# Dpep3 (Dipeptidase 3) in Rattus norvegicus

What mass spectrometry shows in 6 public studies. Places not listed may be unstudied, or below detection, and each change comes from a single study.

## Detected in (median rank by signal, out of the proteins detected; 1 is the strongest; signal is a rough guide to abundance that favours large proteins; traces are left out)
spermatids; rank 250 of 4200 (1 study)
spermatocytes; rank 330 of 4300 (1 study)
testis; rank 610 of 3000 (4 studies, 520 to 800)
Sertoli cells; rank 1400 of 4400 (1 study)
lung; rank 1600 of 5100 (1 study)

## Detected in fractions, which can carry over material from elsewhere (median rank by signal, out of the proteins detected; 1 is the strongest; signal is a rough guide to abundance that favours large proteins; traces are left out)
spermatids, manchette; rank 55 of 1700 (1 study)

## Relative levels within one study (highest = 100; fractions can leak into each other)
testis 100
testis 100, lung 24

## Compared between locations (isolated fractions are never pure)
Rattus norvegicus | testis vs liver, both fresh frozen | quantified only in testis frozen (n=4)